cysD (Sulfate adenylyltransferase subunit 2) in Pseudomonas aeruginosa

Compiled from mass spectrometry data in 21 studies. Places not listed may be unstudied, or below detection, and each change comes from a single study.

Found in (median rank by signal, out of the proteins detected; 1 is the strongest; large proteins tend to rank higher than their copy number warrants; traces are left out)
cultured cells (Pseudomonas aeruginosa with Pseudomonas phage WCHPA-P1); no. 550 of 3400 (1 study)
intracellular in epithelial cells (Pseudomonas aeruginosa with Homo sapiens); no. 690 of 4200 (1 study)
cultured cells (Pseudomonas aeruginosa with Pseudomonas phage phiKZ); no. 960 of 3000 (2 studies, 640 to 1300)
cultured cells; no. 1000 of 2700 (19 studies, middle half 550 to 1200)

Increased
nutrient-replete growth vs 48 h nitrogen starvation [Pseudomonas aeruginosa UCBPP-PA14 cells in MOPS minimal medium]: 5.7x (n=4)

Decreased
10 µM calprotectin vs untreated [Pseudomonas aeruginosa PA14 cells grown in metal-replete chemically defined medium]: 1.5x (n=5)
oxaborole-resistant mutant 5 vs wild type [Pseudomonas aeruginosa cultured in LB medium to early stationary phase]: 2.1x (n=4)
oxaborole-resistant mutant 7 vs wild type [Pseudomonas aeruginosa cultured in LB medium to early stationary phase]: 2.1x (n=4)
oxaborole-resistant mutant 10 vs wild type [Pseudomonas aeruginosa cultured in LB medium to early stationary phase]: 2.1x (n=4)
oxaborole-resistant mutant 11 vs wild type [Pseudomonas aeruginosa cultured in LB medium to early stationary phase]: 2.2x (n=4)